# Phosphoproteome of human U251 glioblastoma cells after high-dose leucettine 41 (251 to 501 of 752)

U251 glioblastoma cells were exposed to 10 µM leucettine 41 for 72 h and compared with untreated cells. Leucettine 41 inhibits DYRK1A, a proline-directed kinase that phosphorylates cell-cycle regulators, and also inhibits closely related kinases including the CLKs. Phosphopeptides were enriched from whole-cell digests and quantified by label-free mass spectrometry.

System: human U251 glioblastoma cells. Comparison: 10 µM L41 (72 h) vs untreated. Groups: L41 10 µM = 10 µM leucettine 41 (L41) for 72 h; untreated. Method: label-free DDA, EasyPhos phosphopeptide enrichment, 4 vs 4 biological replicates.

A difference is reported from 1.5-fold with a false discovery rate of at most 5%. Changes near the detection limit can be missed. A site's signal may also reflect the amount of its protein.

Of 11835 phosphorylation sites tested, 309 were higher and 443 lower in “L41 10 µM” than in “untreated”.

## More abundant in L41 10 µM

| Symbol | Site | Accession | Protein name | Fold change | Same direction in | q |
| --- | --- | --- | --- | --- | --- | --- |
| PRC1 | S554 | O43663 | Protein regulator of cytokinesis 1 | 1.9-fold | 4/4 | 0.01 |
| SAFB2/SAFB | S233 | Q14151 | Scaffold attachment factor B2 | 1.9-fold | 4/4 | 0.05 |
| STMN1 | S46 | P16949 | Stathmin | 1.9-fold | 4/4 | 0.02 |
| CASKIN2 | S471 | Q8WXE0 | Caskin-2 | 1.9-fold | 4/4 | 0.01 |
| PHF2 | S474 | O75151 | Lysine-specific demethylase PHF2 | 1.9-fold | 4/4 | 0.02 |
| ITGB4 | S1696 | P16144 | Integrin beta-4 | 1.9-fold | 4/4 | 0.02 |
| SNIP1 | S202 | Q8TAD8 | Smad nuclear-interacting protein 1 | 1.9-fold | 4/4 | 0.04 |
| ZNF768 | S90 and/or S97 | Q9H5H4 | Zinc finger protein 768 | 1.9-fold | 4/4 | 0.02 |
| TSC22D4 | S165 | Q9Y3Q8 | TSC22 domain family protein 4 | 1.9-fold | 4/4 | 0.05 |
| DCK | S74 | P27707 | Deoxycytidine kinase | 1.9-fold | 4/4 | 0.05 |
| SIPA1L1 | S255 | O43166 | Signal-induced proliferation-associated 1-like protein 1 | 1.9-fold | 4/4 | 0.02 |
| GSK3B | T390 | P49841 | Glycogen synthase kinase-3 beta | 1.8-fold | 4/4 | 0.01 |
| SAFB | S24 | Q15424 | Scaffold attachment factor B1 | 1.8-fold | 4/4 | 0.008 |
| GFAP | S298 | P14136 | Glial fibrillary acidic protein | 1.8-fold | 4/4 | 0.02 |
| PABIR2 | S115 and/or S119 | Q7Z309 | PABIR family member 2 | 1.8-fold | 4/4 | 0.02 |
| CCNE2 | S21 | O96020 | G1/S-specific cyclin-E2 | 1.8-fold | 4/4 | 0.02 |
| FAM219A | S72 | Q8IW50 | Protein FAM219A | 1.8-fold | 4/4 | 0.01 |
| TRA2A | S71 | Q13595 | Transformer-2 protein homolog alpha | 1.8-fold | 2/2 | 0.03 |
| TRA2A | S73 | Q13595 | Transformer-2 protein homolog alpha | 1.8-fold | 2/2 | 0.03 |
| H1-5 | S2 | P16401 | Histone H1.5 | 1.8-fold | 4/4 | 0.01 |
| XRCC1 | S241 | P18887 | DNA repair protein XRCC1 | 1.8-fold | 3/3 | 0.02 |
| ARID5B | T539 | Q14865 | AT-rich interactive domain-containing protein 5B | 1.8-fold | 4/4 | 0.01 |
| SLAIN2 | S433 | Q9P270 | SLAIN motif-containing protein 2 | 1.8-fold | 4/4 | 0.009 |
| SAFB2 | S195 | Q14151 | Scaffold attachment factor B2 | 1.8-fold | 4/4 | 0.02 |
| SMC4 | S1056 | Q9NTJ3 | Structural maintenance of chromosomes protein 4 | 1.8-fold | 4/4 | 0.03 |
| CLK3 | S25 and/or S27 | P49761 | Dual specificity protein kinase CLK3 | 1.8-fold | 3/3 | 0.02 |
| KIF4A | S815 | O95239 | Chromosome-associated kinesin KIF4A | 1.8-fold | 4/4 | 0.006 |
| SUGP2 | S757 | Q8IX01 | SURP and G-patch domain-containing protein 2 | 1.8-fold | 4/4 | 0.02 |
| DCLK2 | S375 | Q8N568 | Serine/threonine-protein kinase DCLK2 | 1.8-fold | 4/4 | 0.04 |
| CIC | S1345 | Q96RK0 | Protein capicua homolog | 1.8-fold | 4/4 | 0.04 |
| CLASP1 | S246 | Q7Z460 | CLIP-associating protein 1 | 1.8-fold | 4/4 | 0.03 |
| PSPC1 | S477 | Q8WXF1 | Paraspeckle component 1 | 1.8-fold | 4/4 | 0.03 |
| TOP2B | S1473 | Q02880 | DNA topoisomerase 2-beta | 1.8-fold | 4/4 | 0.05 |
| TLE3 | S263 and/or S267 | Q04726 | Transducin-like enhancer protein 3 | 1.8-fold | 4/4 | 0.05 |
| MAP1A | S319 and/or S322 | P78559 | Microtubule-associated protein 1A | 1.8-fold | 4/4 | 0.01 |
| GAPDH | T184 | P04406 | Glyceraldehyde-3-phosphate dehydrogenase | 1.8-fold | 4/4 | 0.03 |
| TCEAL3 | S65 | Q969E4 | Transcription elongation factor A protein-like 3 | 1.8-fold | 4/4 | 0.01 |
| TP53BP1 | T855 | Q12888 | TP53-binding protein 1 | 1.8-fold | 4/4 | 0.03 |
| CIC | S2282 | Q96RK0 | Protein capicua homolog | 1.8-fold | 4/4 | 0.02 |
| BCL7C | T118 | Q8WUZ0 | B-cell CLL/lymphoma 7 protein family member C | 1.8-fold | 4/4 | 0.05 |
| NUCKS1 | S113 | Q9H1E3 | Nuclear ubiquitous casein and cyclin-dependent kinase substrate 1 | 1.8-fold | 4/4 | 0.006 |
| PTTG2 | S165 | Q9NZH5 | Securin-2 | 1.8-fold | 4/4 | 0.02 |
| HNRNPA2B1 | S344 | P22626 | Heterogeneous nuclear ribonucleoproteins A2/B1 | 1.8-fold | 4/4 | 0.01 |
| MARCKSL1 | T148 | P49006 | MARCKS-related protein | 1.8-fold | 4/4 | 0.03 |
| ERBIN | S1158 | Q96RT1 | Erbin | 1.8-fold | 4/4 | 0.01 |
| KIF4A | S953 | O95239 | Chromosome-associated kinesin KIF4A | 1.8-fold | 4/4 | 0.03 |
| SNTB2 | S393 | Q13425 | Beta-2-syntrophin | 1.8-fold | 3/3 | 0.03 |
| JAZF1 | T113 | Q86VZ6 | Juxtaposed with another zinc finger protein 1 | 1.8-fold | 4/4 | 0.02 |
| JAZF1 | T109 | Q86VZ6 | Juxtaposed with another zinc finger protein 1 | 1.8-fold | 4/4 | 0.02 |
| MAPK1 | T185 | P28482 | Mitogen-activated protein kinase 1 | 1.8-fold | 4/4 | 0.03 |
| C2CD2L | T672 | O14523 | Phospholipid transfer protein C2CD2L | 1.7-fold | 4/4 | 0.02 |
| LMNA | S301 | P02545 | Prelamin-A/C | 1.7-fold | 4/4 | 0.01 |
| INO80D | S232 | Q53TQ3 | INO80 complex subunit D | 1.7-fold | 4/4 | 0.04 |
| IRF2BPL | S657 | Q9H1B7 | Probable E3 ubiquitin-protein ligase IRF2BPL | 1.7-fold | 4/4 | 0.04 |
| APC | S2270 | P25054 | Adenomatous polyposis coli protein | 1.7-fold | 3/3 | 0.02 |
| NME2P1 | S105 | O60361 | Putative nucleoside diphosphate kinase | 1.7-fold | 4/4 | 0.03 |
| DIP2B | S100 | Q9P265 | Disco-interacting protein 2 homolog B | 1.7-fold | 4/4 | 0.03 |
| STIM1 | S512 | Q13586 | Stromal interaction molecule 1 | 1.7-fold | 4/4 | 0.03 |
| ZNF768 | S125 | Q9H5H4 | Zinc finger protein 768 | 1.7-fold | 4/4 | 0.03 |
| ZBTB17 | S120 | Q13105 | Zinc finger and BTB domain-containing protein 17 | 1.7-fold | 3/3 | 0.03 |
| KIF23 | S160 | Q02241 | Kinesin-like protein KIF23 | 1.7-fold | 4/4 | 0.04 |
| ARID5B | S1032 | Q14865 | AT-rich interactive domain-containing protein 5B | 1.7-fold | 4/4 | 0.02 |
| EPB41L3 | T492 and/or S495 | Q9Y2J2 | Band 4.1-like protein 3 | 1.7-fold | 4/4 | 0.03 |
| CENPF | S3054 | P49454 | Centromere protein F | 1.7-fold | 4/4 | 0.02 |
| SLC16A1 | T466 | P53985 | Monocarboxylate transporter 1 | 1.7-fold | 4/4 | 0.03 |
| PABIR2 | S137 and/or S141 | Q7Z309 | PABIR family member 2 | 1.7-fold | 4/4 | 0.04 |
| CRTC2 | S70 | Q53ET0 | CREB-regulated transcription coactivator 2 | 1.7-fold | 4/4 | 0.01 |
| ATRX | S92 | P46100 | Transcriptional regulator ATRX | 1.7-fold | 4/4 | 0.05 |
| SSH2 | T1422 | Q76I76 | Protein phosphatase Slingshot homolog 2 | 1.7-fold | 4/4 | 0.03 |
| DNMT3A | S105 | Q9Y6K1 | DNA (cytosine-5)-methyltransferase 3A | 1.7-fold | 4/4 | 0.01 |
| CDCA8 | S219 | Q53HL2 | Borealin | 1.7-fold | 4/4 | 0.03 |
| MYLK | S1779 | Q15746 | Myosin light chain kinase, smooth muscle | 1.7-fold | 4/4 | 0.03 |
| NUSAP1 | S135 | Q9BXS6 | Nucleolar and spindle-associated protein 1 | 1.7-fold | 4/4 | 0.03 |
| KLC1 | S524 | Q07866 | Kinesin light chain 1 | 1.7-fold | 4/4 | 0.008 |
| SOX2 | S249 | P48431 | Transcription factor SOX-2 | 1.7-fold | 4/4 | 0.01 |
| BCL9 | T155 | O00512 | B-cell CLL/lymphoma 9 protein | 1.7-fold | 3/3 | 0.03 |
| TOP2A | S1449 | P11388 | DNA topoisomerase 2-alpha | 1.7-fold | 4/4 | 0.04 |
| PCM1 | S1958 | Q15154 | Pericentriolar material 1 protein | 1.7-fold | 4/4 | 0.04 |
| BCL9 | S278 | O00512 | B-cell CLL/lymphoma 9 protein | 1.7-fold | 4/4 | 0.04 |
| LIMCH1 | S190 | Q9UPQ0 | LIM and calponin homology domains-containing protein 1 | 1.7-fold | 4/4 | 0.04 |
| SIPA1L1 | S1588 | O43166 | Signal-induced proliferation-associated 1-like protein 1 | 1.7-fold | 4/4 | 0.03 |
| ZNF768 | S83 | Q9H5H4 | Zinc finger protein 768 | 1.7-fold | 4/4 | 0.01 |
| ARFGEF3 | S2061 | Q5TH69 | Brefeldin A-inhibited guanine nucleotide-exchange protein 3 | 1.7-fold | 4/4 | 0.02 |
| SP2 | S78 | Q02086 | Transcription factor Sp2 | 1.7-fold | 4/4 | 0.02 |
| ANXA2 | S12 | P07355 | Annexin A2 | 1.7-fold | 4/4 | 0.01 |
| HNRNPA2B1 | S225 | P22626 | Heterogeneous nuclear ribonucleoproteins A2/B1 | 1.7-fold | 3/3 | 0.03 |
| SRSF2 | S189 | Q01130 | Serine/arginine-rich splicing factor 2 | 1.7-fold | 4/4 | 0.04 |
| NSMCE3 | S304 | Q96MG7 | Non-structural maintenance of chromosomes element 3 homolog | 1.7-fold | 4/4 | 0.03 |
| NCAPH2 | S284 | Q6IBW4 | Condensin-2 complex subunit H2 | 1.7-fold | 4/4 | 0.04 |
| SRSF2 | S191 | Q01130 | Serine/arginine-rich splicing factor 2 | 1.7-fold | 4/4 | 0.04 |
| MAP3K2 | S239 | Q9Y2U5 | Mitogen-activated protein kinase kinase kinase 2 | 1.7-fold | 4/4 | 0.02 |
| SMARCA4 | S613 | P51532 | SWI/SNF-related matrix-associated actin-dependent regulator of chromatin subfamily A member 4 | 1.7-fold | 4/4 | 0.05 |
| CIC | S1082 | Q96RK0 | Protein capicua homolog | 1.7-fold | 3/3 | 0.04 |
| PAFAH1B2 | S2 | P68402 | Platelet-activating factor acetylhydrolase IB subunit alpha2 | 1.7-fold | 4/4 | 0.01 |
| UNK | S378 | Q9C0B0 | RING finger protein unkempt homolog | 1.6-fold | 3/3 | 0.04 |
| PRKDC | S3205 | P78527 | DNA-dependent protein kinase catalytic subunit | 1.6-fold | 4/4 | 0.009 |
| MAP2 | T1616 | P11137 | Microtubule-associated protein 2 | 1.6-fold | 4/4 | 0.04 |
| FTO | S256 | Q9C0B1 | Alpha-ketoglutarate-dependent dioxygenase FTO | 1.6-fold | 4/4 | 0.01 |
| MAGI3 | S953 | Q5TCQ9 | Membrane-associated guanylate kinase, WW and PDZ domain-containing protein 3 | 1.6-fold | 4/4 | 0.04 |
| DDB2 | S26 | Q92466 | DNA damage-binding protein 2 | 1.6-fold | 4/4 | 0.03 |
| CIC | S1813 | Q96RK0 | Protein capicua homolog | 1.6-fold | 4/4 | 0.02 |
| LIMCH1 | S192 | Q9UPQ0 | LIM and calponin homology domains-containing protein 1 | 1.6-fold | 4/4 | 0.05 |
| SMC3 | S1065 | Q9UQE7 | Structural maintenance of chromosomes protein 3 | 1.6-fold | 4/4 | 0.05 |
| HDGFL2 | S230 | Q7Z4V5 | HDGF like 2 | 1.6-fold | 4/4 | 0.03 |
| HIRIP3 | S196 and/or S199 | Q9BW71 | HIRA-interacting protein 3 | 1.6-fold | 4/4 | 0.007 |
| ITSN1 | S986 | Q15811 | Intersectin-1 | 1.6-fold | 4/4 | 0.04 |
| RALBP1 | S463 | Q15311 | RalA-binding protein 1 | 1.6-fold | 4/4 | 0.01 |
| JPT1 | S80 | Q9UK76 | Jupiter microtubule associated homolog 1 | 1.6-fold | 3/3 | 0.02 |
| PRC1 | T481 | O43663 | Protein regulator of cytokinesis 1 | 1.6-fold | 4/4 | 0.04 |
| CDH6 | S786 | P55285 | Cadherin-6 | 1.6-fold | 4/4 | 0.01 |
| HDAC5 | S611 | Q9UQL6 | Histone deacetylase 5 | 1.6-fold | 4/4 | 0.02 |
| SMARCA4 | S610 | P51532 | SWI/SNF-related matrix-associated actin-dependent regulator of chromatin subfamily A member 4 | 1.6-fold | 4/4 | 0.02 |
| GTF3C1 | S739 | Q12789 | General transcription factor 3C polypeptide 1 | 1.6-fold | 4/4 | 0.01 |
| HDGFL2 | S137 | Q7Z4V5 | Hepatoma-derived growth factor-related protein 2 | 1.6-fold | 4/4 | 0.02 |
| SASH1 | S248 | O94885 | SAM and SH3 domain-containing protein 1 | 1.6-fold | 4/4 | 0.04 |
| WDR47 | S284 | A0A0A0MRE6 | WD repeat-containing protein 47 | 1.6-fold | 4/4 | 0.04 |
| GFAP | S398 | P14136 | Glial fibrillary acidic protein | 1.6-fold | 3/3 | 0.04 |
| MAP4 | S928 | P27816 | Microtubule-associated protein 4 | 1.6-fold | 4/4 | 0.02 |
| KIF4A | S394 | O95239 | Chromosome-associated kinesin KIF4A | 1.6-fold | 4/4 | 0.02 |
| MYLK | S1776 | Q15746 | Myosin light chain kinase, smooth muscle | 1.6-fold | 4/4 | 0.04 |
| MAP2 | T1619 | P11137 | Microtubule-associated protein 2 | 1.6-fold | 4/4 | 0.03 |
| ITGB4 | S1494 | P16144 | Integrin beta-4 | 1.6-fold | 4/4 | 0.02 |
| FAM64A | S16 | I3L419 | Protein FAM64A | 1.6-fold | 4/4 | 0.03 |
| SIPA1L1 | S1549 | O43166 | Signal-induced proliferation-associated 1-like protein 1 | 1.6-fold | 4/4 | 0.03 |
| ZDHHC5 | S398 | Q9C0B5 | Palmitoyltransferase ZDHHC5 | 1.6-fold | 4/4 | 0.02 |

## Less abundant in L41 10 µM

| Symbol | Residue | Protein id | Name | Fold change | Same direction in | q |
| --- | --- | --- | --- | --- | --- | --- |
| NDRG1 | S362 | Q92597 | Protein NDRG1 | 2.4-fold | 4/4 | 0.01 |
| SLC20A1 | S265 | Q8WUM9 | Sodium-dependent phosphate transporter 1 | 2.4-fold | 4/4 | 0.02 |
| NHSL3 | S929 | Q9P206 | NHS-like protein 3 | 2.4-fold | 4/4 | 0.02 |
| EIF3G | T38 | O75821 | Eukaryotic translation initiation factor 3 subunit G | 2.4-fold | 3/3 | 0.04 |
| NIBAN1 | S926 | Q9BZQ8 | Protein Niban 1 | 2.4-fold | 4/4 | 0.01 |
| NES | S702 | P48681 | Nestin | 2.4-fold | 4/4 | 0.01 |
| NES | S1521 | P48681 | Nestin | 2.4-fold | 4/4 | 0.01 |
| EIF4ENIF1 | S587 | Q9NRA8 | Eukaryotic translation initiation factor 4E transporter | 2.4-fold | 3/3 | 0.02 |
| AKAP11 | S433 | Q9UKA4 | A-kinase anchor protein 11 | 2.4-fold | 4/4 | 0.04 |
| IGF2R | S2347 | P11717 | Cation-independent mannose-6-phosphate receptor | 2.4-fold | 3/3 | 0.03 |
| EIF3G | T41 | O75821 | Eukaryotic translation initiation factor 3 subunit G | 2.4-fold | 4/4 | 0.006 |
| TGOLN2 | S70 and/or S71 | O43493 | Trans-Golgi network integral membrane protein 2 | 2.4-fold | 4/4 | 0.02 |
| NES | S578 | P48681 | Nestin | 2.4-fold | 4/4 | 0.01 |
| ABLIM3 | S504 | O94929 | Actin-binding LIM protein 3 | 2.4-fold | 4/4 | 0.005 |
| PHLDA2 | S144 | Q53GA4 | Pleckstrin homology-like domain family A member 2 | 2.4-fold | 3/3 | 0.04 |
| YTHDC2 | S1221 | Q9H6S0 | 3'-5' RNA helicase YTHDC2 | 2.4-fold | 4/4 | 0.01 |
| ALG3 | S13 | Q92685 | Dol-P-Man:Man(5)GlcNAc(2)-PP-Dol alpha-1,3-mannosyltransferase | 2.4-fold | 4/4 | 0.02 |
| SP100 | S18 | P23497 | Nuclear autoantigen Sp-100 | 2.4-fold | 4/4 | 0.02 |
| DOP1B | S556 | Q9Y3R5 | Protein DOP1B | 2.3-fold | 3/3 | 0.03 |
| MAP4K4 | S842 | O95819 | Mitogen-activated protein kinase kinase kinase kinase 4 | 2.3-fold | 4/4 | 0.03 |
| FRMD4A | S694 | Q9P2Q2 | FERM domain-containing protein 4A | 2.3-fold | 4/4 | 0.04 |
| FXR2 | S533 | P51116 | RNA-binding protein FXR2 | 2.3-fold | 4/4 | 0.004 |
| NRBP1 | T431 | Q9UHY1 | Nuclear receptor-binding protein | 2.3-fold | 2/2 | 0.02 |
| SLC20A1 | S269 | Q8WUM9 | Sodium-dependent phosphate transporter 1 | 2.3-fold | 4/4 | 0.02 |
| ARHGAP29 | S572 | Q52LW3 | Rho GTPase-activating protein 29 | 2.3-fold | 4/4 | 0.03 |
| RANBP2/RGPD4/RGPD5 | S2454 | P49792 | E3 SUMO-protein ligase RanBP2 | 2.3-fold | 4/4 | 0.004 |
| TRMT44 | S78 | Q8IYL2 | Probable tRNA (uracil-O(2)-)-methyltransferase | 2.3-fold | 4/4 | 0.02 |
| PTPRZ1 | S2310 | P23471 | Receptor-type tyrosine-protein phosphatase zeta | 2.3-fold | 2/2 | 0.04 |
| RANBP2/RGPD4/RGPD5 | T2450 | P49792 | E3 SUMO-protein ligase RanBP2 | 2.3-fold | 4/4 | 0.004 |
| YBX3 | S201 | P16989 | Y-box-binding protein 3 | 2.3-fold | 3/3 | 0.03 |
| DCP1B | S448 | Q8IZD4 | mRNA-decapping enzyme 1B | 2.3-fold | 4/4 | 0.01 |
| AKAP12 | S780 | Q02952 | A-kinase anchor protein 12 | 2.3-fold | 4/4 | 0.01 |
| CAP2 | S305 | P40123 | Adenylyl cyclase-associated protein 2 | 2.3-fold | 4/4 | 0.007 |
| USP36 | S742 | Q9P275 | Ubiquitin carboxyl-terminal hydrolase | 2.3-fold | 4/4 | 0.02 |
| NRBP1 | S2 | Q9UHY1 | Nuclear receptor-binding protein | 2.3-fold | 3/3 | 0.03 |
| NUP188 | S1709 | Q5SRE5 | Nucleoporin NUP188 | 2.3-fold | 4/4 | 0.05 |
| CEP170 | T1055 and/or T1058 and/or S1059 | Q5SW79 | Centrosomal protein of 170 kDa | 2.3-fold | 3/3 | 0.009 |
| NPM1 | S227 | P06748 | Nucleophosmin | 2.3-fold | 4/4 | 0.05 |
| GTF2F1 | S433 | P35269 | General transcription factor IIF subunit 1 | 2.3-fold | 4/4 | 0.006 |
| RFX7 | T1122 | Q2KHR2 | DNA-binding protein RFX7 | 2.3-fold | 3/3 | 0.04 |
| MAP1B | T1270 | P46821 | Microtubule-associated protein 1B | 2.2-fold | 3/3 | 0.03 |
| PHLDB2 | S157 | Q86SQ0 | Pleckstrin homology-like domain family B member 2 | 2.2-fold | 2/2 | 0.02 |
| GPRASP2 | S512 | Q96D09 | G-protein coupled receptor-associated sorting protein 2 | 2.2-fold | 3/3 | 0.02 |
| JMY | S713 | Q8N9B5 | Junction-mediating and -regulatory protein | 2.2-fold | 4/4 | 0.005 |
| SYDE1 | S231 | Q6ZW31 | Rho GTPase-activating protein SYDE1 | 2.2-fold | 4/4 | 0.04 |
| TRAF1 | S66 | Q13077 | TNF receptor-associated factor 1 | 2.2-fold | 4/4 | 0.005 |
| KATNA1 | S170 | O75449 | Katanin p60 ATPase-containing subunit A1 | 2.2-fold | 4/4 | 0.03 |
| ATXN2L | S684 | Q8WWM7 | Ataxin-2-like protein | 2.2-fold | 4/4 | 0.02 |
| USP20 | S390 | Q9Y2K6 | Ubiquitin carboxyl-terminal hydrolase 20 | 2.2-fold | 4/4 | 0.03 |
| CLASP1 | S559 | Q7Z460 | CLIP-associating protein 1 | 2.2-fold | 3/3 | 0.01 |
| PDE1C | S469 | Q14123 | Dual specificity calcium/calmodulin-dependent 3',5'-cyclic nucleotide phosphodiesterase 1C | 2.2-fold | 4/4 | 0.009 |
| MAPRE2 | T217 | Q15555 | Microtubule-associated protein RP/EB family member 2 | 2.2-fold | 4/4 | 0.03 |
| LIMA1 | S698 | Q9UHB6 | LIM domain and actin-binding protein 1 | 2.2-fold | 4/4 | 0.003 |
| SCRIB | S504 | A0A0G2JNZ2 | Protein scribble homolog | 2.2-fold | 4/4 | 0.01 |
| SH3KBP1 | S587 | Q96B97 | SH3 domain-containing kinase-binding protein 1 | 2.2-fold | 4/4 | 0.009 |
| MAP1B | S1376 | P46821 | Microtubule-associated protein 1B | 2.1-fold | 4/4 | 0.006 |
| MAP1B | S1421 | P46821 | Microtubule-associated protein 1B | 2.1-fold | 4/4 | 0.03 |
| HUWE1 | S3808 | Q7Z6Z7 | E3 ubiquitin-protein ligase HUWE1 | 2.1-fold | 2/2 | 0.02 |
| RFFL | S232 | Q8WZ73 | E3 ubiquitin-protein ligase rififylin | 2.1-fold | 3/3 | 0.04 |
| GRB10 | S158 | Q13322 | Growth factor receptor-bound protein 10 | 2.1-fold | 2/2 | 0.02 |
| GRAMD1A | S263 | Q96CP6 | Protein Aster-A | 2.1-fold | 4/4 | 0.02 |
| ARHGEF17 | S527 | Q96PE2 | Rho guanine nucleotide exchange factor 17 | 2.1-fold | 4/4 | 0.01 |
| ARHGEF17 | S507 | Q96PE2 | Rho guanine nucleotide exchange factor 17 | 2.1-fold | 4/4 | 0.01 |
| EZH2 | T367 | Q15910 | Histone-lysine N-methyltransferase EZH2 | 2.1-fold | 4/4 | 0.02 |
| ABLIM1 | S431 | O14639 | Actin-binding LIM protein 1 | 2.1-fold | 4/4 | 0.01 |
| RALGPS2 | T361 | Q86X27 | Ras-specific guanine nucleotide-releasing factor RalGPS2 | 2.1-fold | 3/3 | 0.02 |
| STK10 | S450 | O94804 | Serine/threonine-protein kinase 10 | 2.1-fold | 3/3 | 0.03 |
| SLC20A1 | S463 | Q8WUM9 | Sodium-dependent phosphate transporter 1 | 2.1-fold | 4/4 | 0.01 |
| EVI2B | S294 | P34910 | Protein EVI2B | 2.1-fold | 4/4 | 0.009 |
| ABLIM1 | S426 | O14639 | Actin-binding LIM protein 1 | 2.1-fold | 4/4 | 0.01 |
| DCUN1D5 | S9 | Q9BTE7 | DCN1-like protein 5 | 2.1-fold | 2/2 | 0.03 |
| CNN3 | S323 | Q15417 | Calponin-3 | 2.1-fold | 4/4 | 0.01 |
| NECTIN2 | S520 | Q92692 | Nectin-2 | 2.1-fold | 3/3 | 0.04 |
| NF2 | S518 | P35240 | Merlin | 2.1-fold | 3/3 | 0.05 |
| GRB10 | S150 | Q13322 | Growth factor receptor-bound protein 10 | 2.1-fold | 4/4 | 0.007 |
| WDR77 | T5 | Q9BQA1 | Methylosome protein WDR77 | 2.1-fold | 4/4 | 0.006 |
| OSBPL11 | S189 | Q9BXB4 | Oxysterol-binding protein-related protein 11 | 2-fold | 4/4 | 0.007 |
| RPS6 | S244 and/or S247 | P62753 | Small ribosomal subunit protein eS6 | 2-fold | 4/4 | 0.005 |
| RSL1D1 | S443 | O76021 | Ribosomal L1 domain-containing protein 1 | 2-fold | 4/4 | 0.008 |
| MAP3K7 | S455 | O43318 | Mitogen-activated protein kinase kinase kinase 7 | 2-fold | 2/2 | 0.04 |
| ANKS3 | S320 | Q6ZW76 | Ankyrin repeat and SAM domain-containing protein 3 | 2-fold | 3/3 | 0.04 |
| HMGA1 | T53 | P17096 | High mobility group protein HMG-I/HMG-Y | 2-fold | 3/3 | 0.006 |
| ARHGAP12 | S201 | Q8IWW6 | Rho GTPase-activating protein 12 | 2-fold | 4/4 | 0.04 |
| EHBP1 | S1035 | Q8NDI1 | EH domain-binding protein 1 | 2-fold | 4/4 | 0.05 |
| TRIM25 | S100 | Q14258 | E3 ubiquitin/ISG15 ligase TRIM25 | 2-fold | 4/4 | 0.02 |
| TANC2 | S1530 and/or S1534 | Q9HCD6 | Protein TANC2 | 2-fold | 4/4 | 0.02 |
| NECTIN3 | S465 | Q9NQS3 | Nectin-3 | 2-fold | 2/2 | 0.03 |
| ITGAV | S1046 | P06756 | Integrin alpha-V | 2-fold | 4/4 | 0.005 |
| NSFL1C | S114 | Q9UNZ2 | NSFL1 cofactor p47 | 2-fold | 4/4 | 0.02 |
| WDR43 | S77 | Q15061 | WD repeat-containing protein 43 | 2-fold | 4/4 | 0.009 |
| CAVIN2 | S288 | O95810 | Caveolae-associated protein 2 | 2-fold | 4/4 | 0.03 |
| NIBAN1 | S646 | Q9BZQ8 | Protein Niban 1 | 2-fold | 4/4 | 0.03 |
| NOP2 | T195 | P46087 | 28S rRNA (cytosine(4447)-C(5))-methyltransferase | 2-fold | 4/4 | 0.04 |
| TANC2 | S1458 | Q9HCD6 | Protein TANC2 | 2-fold | 4/4 | 0.01 |
| EVI2B | S271 | P34910 | Protein EVI2B | 2-fold | 4/4 | 0.009 |
| NIBAN2 | S665 | Q96TA1 | Protein Niban 2 | 2-fold | 4/4 | 0.006 |
| NEXN | S80 | Q0ZGT2 | Nexilin | 2-fold | 4/4 | 0.01 |
| TSC22D2 | S598 | O75157 | TSC22 domain family protein 2 | 2-fold | 3/3 | 0.04 |
| RALGAPA2 | S821 | Q2PPJ7 | Ral GTPase-activating protein subunit alpha-2 | 2-fold | 4/4 | 0.01 |
| PXN | S303 | P49023 | Paxillin | 2-fold | 3/3 | 0.01 |
| SLC4A10/SLC4A7 | S238 | Q6U841 | Sodium-driven chloride bicarbonate exchanger | 2-fold | 4/4 | 0.04 |
| RSF1 | S227 | Q96T23 | Remodeling and spacing factor 1 | 2-fold | 2/2 | 0.02 |
| KANK2 | S19 | Q63ZY3 | KN motif and ankyrin repeat domain-containing protein 2 | 2-fold | 4/4 | 0.02 |
| SQSTM1 | S361 | Q13501 | Sequestosome-1 | 2-fold | 3/3 | 0.03 |
| HDGFL2 | S633 | Q7Z4V5 | Hepatoma-derived growth factor-related protein 2 | 2-fold | 4/4 | 0.02 |
| RPS6 | S235 | P62753 | Small ribosomal subunit protein eS6 | 2-fold | 4/4 | 0.01 |
| NDRG1 | S330 | Q92597 | Protein NDRG1 | 2-fold | 4/4 | 0.01 |
| TPI1 | S21 | P60174 | Triosephosphate isomerase | 2-fold | 4/4 | 0.01 |
| AKAP11 | T1100 | Q9UKA4 | A-kinase anchor protein 11 | 1.9-fold | 4/4 | 0.02 |
| LMO7 | S1593 | Q8WWI1 | LIM domain only protein 7 | 1.9-fold | 4/4 | 0.007 |
| IGF1R | T1366 | P08069 | Tyrosine-protein kinase receptor | 1.9-fold | 4/4 | 0.02 |
| YBX3 | S204 | P16989 | Y-box-binding protein 3 | 1.9-fold | 3/3 | 0.05 |
| ANP32A | T15 | P39687 | Acidic leucine-rich nuclear phosphoprotein 32 family member A | 1.9-fold | 4/4 | 0.01 |
| AKAP12 | S353 | Q02952 | A-kinase anchor protein 12 | 1.9-fold | 4/4 | 0.007 |
| RCOR3 | S372 and/or S375 and/or T376 | Q9P2K3 | REST corepressor 3 | 1.9-fold | 3/3 | 0.04 |
| PKP4 | S776 | Q99569 | Plakophilin-4 | 1.9-fold | 4/4 | 0.05 |
| PPP6R2 | S771 | O75170 | Serine/threonine-protein phosphatase 6 regulatory subunit 2 | 1.9-fold | 2/2 | 0.04 |
| AKT1S1 | T90 | Q96B36 | Proline-rich AKT1 substrate 1 | 1.9-fold | 3/3 | 0.02 |
| NIBAN2 | S681 | Q96TA1 | Protein Niban 2 | 1.9-fold | 4/4 | 0.008 |
| FAM83G | S124 | A6ND36 | Protein FAM83G | 1.9-fold | 4/4 | 0.009 |
| ATP2B1 | T1165 | P20020 | Plasma membrane calcium-transporting ATPase 1 | 1.9-fold | 4/4 | 0.02 |
| PTPN14 | S314 | Q15678 | Tyrosine-protein phosphatase non-receptor type 14 | 1.9-fold | 3/3 | 0.05 |
| PPFIBP1 | S794 | Q86W92 | Liprin-beta-1 | 1.9-fold | 4/4 | 0.02 |
| FKBP15 | S351 | A0A0A0MT60 | Peptidyl-prolyl cis-trans isomerase | 1.9-fold | 3/3 | 0.01 |
| CKAP4 | S26 | Q07065 | Cytoskeleton-associated protein 4 | 1.9-fold | 2/2 | 0.05 |
| SEC22B | S137 | O75396 | Vesicle-trafficking protein SEC22b | 1.9-fold | 4/4 | 0.01 |